Title: At5g05200 (Uncharacterized aarF domain-containing protein kinase At5g05200, chloroplastic) in Arabidopsis thaliana [Q9ASX5]

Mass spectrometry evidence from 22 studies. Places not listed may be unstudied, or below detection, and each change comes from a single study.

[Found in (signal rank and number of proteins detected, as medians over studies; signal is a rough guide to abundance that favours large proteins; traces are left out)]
* leaf; no. 2000 of 3700 (1 study)
* seedling; no. 2200 of 4300 (7 studies, 1400 to 4700)
* rosette; no. 2700 of 4600 (2 studies, 2500 to 3000)
* whole plant; no. 3600 of 7500 (2 studies, 1500 to 5600)
* shoot; no. 3600 of 6100 (2 studies, 3400 to 3800)
* seed; no. 5400 of 7800 (1 study)

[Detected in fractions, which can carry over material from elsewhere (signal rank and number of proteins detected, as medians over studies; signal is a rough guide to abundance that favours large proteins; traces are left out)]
* shoot, thylakoids; no. 410 of 2600 (1 study)
* chloroplasts; no. 1100 of 3700 (1 study)

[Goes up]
* 8 h high light vs normal light — leaves of 5-week-old Arabidopsis thaliana Col-0 plants — 2.2x (n=4)
* imbibed (48 h) vs after-ripened seeds, monosomal fraction — seeds of Arabidopsis thaliana accession Col-0 — 4.6x (n=3)
* clpc1 mutant vs wild type — seedlings of Arabidopsis thaliana Col-0 — 1.7x (n=3)
* 24 h white light vs 0 h (etiolated) — whole seedlings of Arabidopsis thaliana Col-0 grown 3 days in the dark — 2.3x (n=3)
* 48 h white light vs 0 h (etiolated) — whole seedlings of Arabidopsis thaliana Col-0 grown 3 days in the dark — 3.3x (n=3)
* 72 h white light vs 0 h (etiolated) — whole seedlings of Arabidopsis thaliana Col-0 grown 3 days in the dark — 2.3x (n=3)
* var1-1 mutant vs wild type, under cold stress at 12 °C — whole Arabidopsis thaliana plants — 2.9x (n=3)
* light-grown vs dark-grown — Arabidopsis thaliana cell suspension cultures — quantified only in light (n=4)

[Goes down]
* Cvi-0 vs Col-0, imbibed seeds, polysomal fraction — seeds of Arabidopsis thaliana accession Cvi-0 vs seeds of Arabidopsis thaliana accession Col-0 — 1.9x (n=3)
* 150 mM NaCl for 2 days vs untreated, in Col-0 — seedlings of Arabidopsis thaliana Col-0 — 2.5x (n=3)

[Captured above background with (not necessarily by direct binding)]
* AHA-labelled click enrichment vs no-AHA control — click-enriched newly synthesized proteins from Arabidopsis thaliana seedlings — quantified only in AHA unstressed (n=4)